== Chlorocebus sabaeus TRAPPC4 (Trafficking protein particle complex subunit) [A0A0D9S3Q9] ==

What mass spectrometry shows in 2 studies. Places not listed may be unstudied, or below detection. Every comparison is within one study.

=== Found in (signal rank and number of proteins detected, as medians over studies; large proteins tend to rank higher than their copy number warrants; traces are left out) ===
- COS-7 cells | rank 3800 of 7900 (1 study)
- Vero E6 cells (Chlorocebus sabaeus with Severe acute respiratory syndrome coronavirus 2) | rank 3600 of 6100 (1 study)
- Vero E6 cells | rank 3700 of 6100 (1 study)